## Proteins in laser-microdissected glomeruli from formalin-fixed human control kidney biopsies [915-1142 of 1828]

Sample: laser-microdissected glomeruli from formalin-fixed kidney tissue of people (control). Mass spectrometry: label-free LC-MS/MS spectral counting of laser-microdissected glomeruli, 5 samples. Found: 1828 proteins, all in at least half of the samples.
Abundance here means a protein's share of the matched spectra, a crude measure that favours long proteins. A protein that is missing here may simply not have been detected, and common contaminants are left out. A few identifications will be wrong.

Rank,Symbol,Name,Amount (%),Found in
915,FAM120A,Constitutive coactivator of PPAR-gamma-like protein 1,0.022,4/5
916,G6PD,Glucose-6-phosphate 1-dehydrogenase,0.022,5/5
917,SLC25A1,"Tricarboxylate transport protein, mitochondrial",0.022,5/5
918,RBM14,RNA-binding protein 14,0.022,5/5
919,GRB2,Growth factor receptor-bound protein 2,0.022,5/5
920,C4BPA,C4b-binding protein alpha chain,0.022,5/5
921,KCTD16/KCTD8/KCTD12,BTB/POZ domain-containing protein KCTD16,0.022,5/5
922,HNRNPAB,Heterogeneous nuclear ribonucleoprotein A/B,0.022,5/5
923,EIF4A3,Eukaryotic initiation factor 4A-III,0.022,5/5
924,RPS24,Small ribosomal subunit protein eS24,0.022,5/5
925,ETHE1,"Persulfide dioxygenase ETHE1, mitochondrial",0.022,5/5
926,BCL2L13,Bcl-2-like protein 13,0.022,5/5
927,RIPOR1,Rho family-interacting cell polarization regulator 1,0.022,5/5
928,PBLD,Phenazine biosynthesis-like domain-containing protein,0.022,3/5
929,HNRNPDL,Heterogeneous nuclear ribonucleoprotein D-like,0.022,5/5
930,EPHX2,Bifunctional epoxide hydrolase 2,0.022,4/5
931,CTBP1,C-terminal-binding protein 1,0.022,5/5
932,CORO6/CORO1C,Coronin-6,0.021,5/5
933,VPS26A,Vacuolar protein sorting-associated protein 26A,0.021,5/5
934,CFHR1,Complement factor H-related protein 1,0.021,5/5
935,RPS5,Small ribosomal subunit protein uS7,0.021,5/5
936,RPS27,Small ribosomal subunit protein eS27,0.021,5/5
937,ERH,Enhancer of rudimentary homolog,0.021,5/5
938,PDCD6,Programmed cell death protein 6,0.021,5/5
939,ACP1,Low molecular weight phosphotyrosine protein phosphatase,0.021,5/5
940,SYNCRIP,Heterogeneous nuclear ribonucleoprotein Q,0.021,5/5
941,G3BP1,Ras GTPase-activating protein-binding protein 1,0.021,5/5
942,VAPA,Vesicle-associated membrane protein-associated protein A,0.021,5/5
943,RPL11,Large ribosomal subunit protein uL5,0.021,5/5
944,TMEM43,Transmembrane protein 43,0.021,5/5
945,MRGPRF,Mas-related G-protein coupled receptor member F,0.021,5/5
946,PGM1,Phosphoglucomutase-1,0.021,4/5
947,MAP6,Microtubule-associated protein 6,0.021,4/5
948,PTMA,Prothymosin alpha,0.021,5/5
949,NDUFS3,"NADH dehydrogenase [ubiquinone] iron-sulfur protein 3, mitochondrial",0.021,5/5
950,COPS4,COP9 signalosome complex subunit 4,0.021,4/5
951,KHK,Ketohexokinase,0.021,4/5
952,UGDH,UDP-glucose 6-dehydrogenase,0.021,4/5
953,GLS,"Glutaminase kidney isoform, mitochondrial",0.021,5/5
954,U2AF2,Splicing factor U2AF 65 kDa subunit,0.021,4/5
955,SMR3B,Submaxillary gland androgen-regulated protein 3B,0.021,4/5
956,RPS25,Small ribosomal subunit protein eS25,0.02,5/5
957,GGT5,Glutathione hydrolase 5 proenzyme,0.02,5/5
958,BLMH,Bleomycin hydrolase,0.02,5/5
959,GNG12,Guanine nucleotide-binding protein G(I)/G(S)/G(O) subunit gamma-12,0.02,5/5
960,EIF2S1,Eukaryotic translation initiation factor 2 subunit 1,0.02,5/5
961,DBI,Acyl-CoA-binding protein,0.02,5/5
962,RAP1A,Ras-related protein Rap-1A,0.02,5/5
963,ELOB,Elongin-B,0.02,5/5
964,CD81,CD81 antigen,0.02,5/5
965,SF3B1,Splicing factor 3B subunit 1,0.02,5/5
966,HRG,Histidine-rich glycoprotein,0.02,5/5
967,A1BG,Alpha-1B-glycoprotein,0.02,3/5
968,PSMD13,26S proteasome non-ATPase regulatory subunit 13,0.02,5/5
969,KNG1,Kininogen-1,0.02,5/5
970,PSMA2,Proteasome subunit alpha type-2,0.02,5/5
971,CAMK2B/CAMK2D/CAMK2A,Calcium/calmodulin-dependent protein kinase type II subunit beta,0.02,5/5
972,SSBP1,"Single-stranded DNA-binding protein, mitochondrial",0.02,5/5
973,NDRG2,Protein NDRG2,0.02,4/5
974,TUBA4A,Tubulin alpha-4A chain,0.02,5/5
975,RPS21,Small ribosomal subunit protein eS21,0.02,5/5
976,H1-5,Histone H1.5,0.02,5/5
977,FIS1,Mitochondrial fission 1 protein,0.02,5/5
978,PSMB8,Proteasome subunit beta type-8,0.02,5/5
979,ARCN1,Coatomer subunit delta,0.02,5/5
980,LMAN1,Protein ERGIC-53,0.02,5/5
981,TWF1,Twinfilin-1,0.02,5/5
982,EXOC3L2,Exocyst complex component 3-like protein 2,0.02,5/5
983,VASN,Vasorin,0.02,5/5
984,PSMC5,26S proteasome regulatory subunit 8,0.02,5/5
985,APMAP,Adipocyte plasma membrane-associated protein,0.02,4/5
986,PTGES3,Prostaglandin E synthase 3,0.02,5/5
987,PCCB,"Propionyl-CoA carboxylase beta chain, mitochondrial",0.02,5/5
988,S100A16,Protein S100-A16,0.019,5/5
989,DDTL/DDT,D-dopachrome decarboxylase-like protein,0.019,5/5
990,GMFB,Glia maturation factor beta,0.019,5/5
991,GNAQ,Guanine nucleotide-binding protein G(q) subunit alpha,0.019,5/5
992,ELAVL1,ELAV-like protein 1,0.019,5/5
993,VPS29,Vacuolar protein sorting-associated protein 29,0.019,5/5
994,ADH1B/ADH1A/ADH4,All-trans-retinol dehydrogenase [NAD(+)] ADH1B,0.019,4/5
995,ATP5PB,"ATP synthase peripheral stalk subunit b, mitochondrial",0.019,5/5
996,MARS1,"Methionine--tRNA ligase, cytoplasmic",0.019,5/5
997,RBBP4/RBBP7,Histone-binding protein RBBP4,0.019,5/5
998,ADIRF,Adipogenesis regulatory factor,0.019,5/5
999,PSMD7,26S proteasome non-ATPase regulatory subunit 7,0.019,5/5
1000,COPS3,COP9 signalosome complex subunit 3,0.019,5/5
1001,HNRNPUL1,Heterogeneous nuclear ribonucleoprotein U-like protein 1,0.019,5/5
1002,CMPK1,UMP-CMP kinase,0.019,5/5
1003,HIBADH,"3-hydroxyisobutyrate dehydrogenase, mitochondrial",0.019,5/5
1004,RPS23,Small ribosomal subunit protein uS12,0.019,5/5
1005,RANBP1/PKIB,Ran-specific GTPase-activating protein,0.019,5/5
1006,LHPP,Phospholysine phosphohistidine inorganic pyrophosphate phosphatase,0.019,5/5
1007,SH3BGRL2,SH3 domain-binding glutamic acid-rich-like protein 2,0.019,5/5
1008,EML4,Echinoderm microtubule-associated protein-like 4,0.019,5/5
1009,HSPE1,"10 kDa heat shock protein, mitochondrial",0.019,5/5
1010,EML2/EML5/EML6,Echinoderm microtubule-associated protein-like 2,0.019,5/5
1011,ACAA1,"3-ketoacyl-CoA thiolase, peroxisomal",0.019,5/5
1012,DDC,Aromatic-L-amino-acid decarboxylase,0.019,4/5
1013,ACSF2,"Medium-chain acyl-CoA ligase ACSF2, mitochondrial",0.019,4/5
1014,C6,Complement component C6,0.019,5/5
1015,PDXK,Pyridoxal kinase,0.019,5/5
1016,RPLP1,Large ribosomal subunit protein P1,0.019,5/5
1017,EFNB2/EFNB1,Ephrin-B2,0.019,5/5
1018,SBDS,Ribosome maturation protein SBDS,0.018,5/5
1019,SNRPB/SNRPN,Small nuclear ribonucleoprotein-associated proteins B and B',0.018,5/5
1020,RPL17,Large ribosomal subunit protein uL22,0.018,5/5
1021,LGALS3,Galectin-3,0.018,5/5
1022,SUB1,Activated RNA polymerase II transcriptional coactivator p15,0.018,5/5
1023,EHD2,EH domain-containing protein 2,0.018,5/5
1024,API5,Apoptosis inhibitor 5,0.018,5/5
1025,NRIP2,Nuclear receptor-interacting protein 2,0.018,5/5
1026,ARL3,ADP-ribosylation factor-like protein 3,0.018,5/5
1027,IST1,IST1 homolog,0.018,5/5
1028,ABLIM2,Actin-binding LIM protein 2,0.018,5/5
1029,CPNE8/CPNE9/CPNE5,Copine-8,0.018,5/5
1030,GLG1,Golgi apparatus protein 1,0.018,5/5
1031,OXSR1/STK39,Serine/threonine-protein kinase OSR1,0.018,5/5
1032,STT3A,Dolichyl-diphosphooligosaccharide--protein glycosyltransferase subunit STT3A,0.018,5/5
1033,PAFAH1B2,Platelet-activating factor acetylhydrolase IB subunit alpha2,0.018,5/5
1034,WASF2,Actin-binding protein WASF2,0.018,5/5
1035,TUBB8,Tubulin beta-8 chain,0.018,5/5
1036,QARS1,Glutamine--tRNA ligase,0.018,5/5
1037,PSMA4,Proteasome subunit alpha type-4,0.018,5/5
1038,COX5B,"Cytochrome c oxidase subunit 5B, mitochondrial",0.018,5/5
1039,RALA,Ras-related protein Ral-A,0.018,5/5
1040,EIF4B,Eukaryotic translation initiation factor 4B,0.018,5/5
1041,RAD23A,UV excision repair protein RAD23 homolog A,0.018,5/5
1042,ITIH2,Inter-alpha-trypsin inhibitor heavy chain H2,0.018,5/5
1043,NTN4,Netrin-4,0.018,5/5
1044,PRKACA,cAMP-dependent protein kinase catalytic subunit alpha,0.018,5/5
1045,LYPLA1,Acyl-protein thioesterase 1,0.018,5/5
1046,PPP2R2A/PPP2R2B/PPP2R2D,Serine/threonine-protein phosphatase 2A 55 kDa regulatory subunit B alpha isoform,0.018,5/5
1047,SLC25A13,"Electrogenic aspartate/glutamate antiporter SLC25A13, mitochondrial",0.018,5/5
1048,STX12,Syntaxin-12,0.018,5/5
1049,TWF2,Twinfilin-2,0.018,5/5
1050,EIF3B,Eukaryotic translation initiation factor 3 subunit B,0.018,5/5
1051,UBE2D1/UBE2D3/UBE2D2/…,Ubiquitin-conjugating enzyme E2 D1,0.018,5/5
1052,VAPB,Vesicle-associated membrane protein-associated protein B/C,0.018,5/5
1053,ATP5MG,"ATP synthase F(0) complex subunit g, mitochondrial",0.018,5/5
1054,FARP1,"FERM, ARHGEF and pleckstrin domain-containing protein 1",0.017,5/5
1055,PRPF8,Pre-mRNA-processing-splicing factor 8,0.017,5/5
1056,SNRNP70,U1 small nuclear ribonucleoprotein 70 kDa,0.017,5/5
1057,PSMB7,Proteasome subunit beta type-7,0.017,5/5
1058,SPR,Sepiapterin reductase,0.017,5/5
1059,ABRACL,Costars family protein ABRACL,0.017,5/5
1060,PC,"Pyruvate carboxylase, mitochondrial",0.017,4/5
1061,ORM2,Alpha-1-acid glycoprotein 2,0.017,5/5
1062,IVD,"Isovaleryl-CoA dehydrogenase, mitochondrial",0.017,5/5
1063,PGRMC2,Membrane-associated progesterone receptor component 2,0.017,5/5
1064,DYNLL1/DYNLL2,"Dynein light chain 1, cytoplasmic",0.017,5/5
1065,CEACAM5/CEACAM1/CEACAM8,Cell adhesion molecule CEACAM5,0.017,5/5
1066,MPO/EPX,Myeloperoxidase,0.017,4/5
1067,PTMS,Parathymosin,0.017,5/5
1068,H1-2,Histone H1.2,0.017,5/5
1069,DYNC1LI2,Cytoplasmic dynein 1 light intermediate chain 2,0.017,5/5
1070,MAPT,Microtubule-associated protein tau,0.017,5/5
1071,LUM,Lumican,0.017,5/5
1072,YBX3/YBX2,Y-box-binding protein 3,0.017,5/5
1073,LRPPRC/PNPLA8,"Leucine-rich PPR motif-containing protein, mitochondrial",0.017,3/5
1074,STOML2,"Stomatin-like protein 2, mitochondrial",0.017,5/5
1075,PSMD3,26S proteasome non-ATPase regulatory subunit 3,0.017,5/5
1076,EIF1AY/EIF1AX,"Eukaryotic translation initiation factor 1A, Y-chromosomal",0.017,5/5
1077,BPNT1,"3'(2'),5'-bisphosphate nucleotidase 1",0.017,5/5
1078,ITM2B,Integral membrane protein 2B,0.017,5/5
1079,GSTK1,Glutathione S-transferase kappa 1,0.017,5/5
1080,RAB5A,Ras-related protein Rab-5A,0.017,5/5
1081,EIF4G1,Eukaryotic translation initiation factor 4 gamma 1,0.017,5/5
1082,HAGH,"Hydroxyacylglutathione hydrolase, mitochondrial",0.017,5/5
1083,KRT19,"Keratin, type I cytoskeletal 19",0.017,5/5
1084,HDGFL3,Hepatoma-derived growth factor-related protein 3,0.017,5/5
1085,RAB5B,Ras-related protein Rab-5B,0.017,5/5
1086,RPL19,Large ribosomal subunit protein eL19,0.017,5/5
1087,RPS14,Small ribosomal subunit protein uS11,0.017,5/5
1088,UQCRB,Cytochrome b-c1 complex subunit 7,0.017,5/5
1089,ASAH1,Acid ceramidase,0.017,5/5
1090,RPL28,Large ribosomal subunit protein eL28,0.017,5/5
1091,DDB1,DNA damage-binding protein 1,0.017,5/5
1092,IGSF8,Immunoglobulin superfamily member 8,0.017,5/5
1093,UBXN1,UBX domain-containing protein 1,0.017,5/5
1094,PRKCB/PRKCA,Protein kinase C beta type,0.017,5/5
1095,NACA/NACA4P,"Nascent polypeptide-associated complex subunit alpha, muscle-specific form",0.017,5/5
1096,TRIM25,E3 ubiquitin/ISG15 ligase TRIM25,0.017,5/5
1097,APOL2,Apolipoprotein L2,0.016,5/5
1098,FKBP3,Peptidyl-prolyl cis-trans isomerase FKBP3,0.016,5/5
1099,HUWE1,E3 ubiquitin-protein ligase HUWE1,0.016,5/5
1100,SAR1A/SAR1B,Small COPII coat GTPase SAR1A,0.016,5/5
1101,RBM39/RBM23,RNA-binding protein 39,0.016,5/5
1102,NAGK,N-acetyl-D-glucosamine kinase,0.016,4/5
1103,MTARC1/MTARC2,Mitochondrial amidoxime-reducing component 1,0.016,5/5
1104,TXNL1,Thioredoxin-like protein 1,0.016,5/5
1105,LAMB1,Laminin subunit beta-1,0.016,5/5
1106,IMPA1,Inositol monophosphatase 1,0.016,5/5
1107,ASMTL,Probable bifunctional dTTP/UTP pyrophosphatase/methyltransferase protein,0.016,5/5
1108,SRSF10/SRSF12,Serine/arginine-rich splicing factor 10,0.016,5/5
1109,CBX1/CBX3,Chromobox protein homolog 1,0.016,5/5
1110,IARS1,"Isoleucine--tRNA ligase, cytoplasmic",0.016,5/5
1111,GTF2I,General transcription factor II-I,0.016,4/5
1112,GALM,Galactose mutarotase,0.016,4/5
1113,ANGPTL6,Angiopoietin-related protein 6,0.016,4/5
1114,ABAT,"4-aminobutyrate aminotransferase, mitochondrial",0.015,4/5
1115,NAXE,NAD(P)H-hydrate epimerase,0.015,4/5
1116,SRP14,Signal recognition particle 14 kDa protein,0.015,5/5
1117,ATP5F1D,"ATP synthase F(1) complex subunit delta, mitochondrial",0.015,5/5
1118,CRKL,Crk-like protein,0.015,5/5
1119,TXNDC17,Thioredoxin domain-containing protein 17,0.015,5/5
1120,SNX12,Sorting nexin-12,0.015,5/5
1121,PEF1,Peflin,0.015,5/5
1122,ENDOD1,Endonuclease domain-containing 1 protein,0.015,5/5
1123,PCCA,"Propionyl-CoA carboxylase alpha chain, mitochondrial",0.015,5/5
1124,AGMAT,"Guanidino acid hydrolase, mitochondrial",0.015,3/5
1125,TST,Thiosulfate sulfurtransferase,0.015,4/5
1126,SORT1,Sortilin,0.015,5/5
1127,HINT2,Adenosine 5'-monophosphoramidase HINT2,0.015,5/5
1128,CSNK2A1/CSNK2A3,Casein kinase II subunit alpha,0.015,5/5
1129,DPEP1,Dipeptidase 1,0.015,3/5
1130,ALDH1B1,"Aldehyde dehydrogenase X, mitochondrial",0.015,3/5
1131,FLII,Protein flightless-1 homolog,0.015,5/5
1132,RPS28,Small ribosomal subunit protein eS28,0.015,5/5
1133,RPL30,Large ribosomal subunit protein eL30,0.015,5/5
1134,AARS1,"Alanine--tRNA ligase, cytoplasmic",0.015,5/5
1135,EEF1B2,Elongation factor 1-beta,0.015,5/5
1136,RPL35A,Large ribosomal subunit protein eL33,0.015,5/5
1137,FKBP5,Peptidyl-prolyl cis-trans isomerase FKBP5,0.015,5/5
1138,CDV3,Protein CDV3 homolog,0.015,5/5
1139,CSNK2B,Casein kinase II subunit beta,0.015,5/5
1140,SNX2,Sorting nexin-2,0.015,5/5
1141,NIT1,Deaminated glutathione amidase,0.015,5/5
1142,NDUFS2,"NADH dehydrogenase [ubiquinone] iron-sulfur protein 2, mitochondrial",0.015,5/5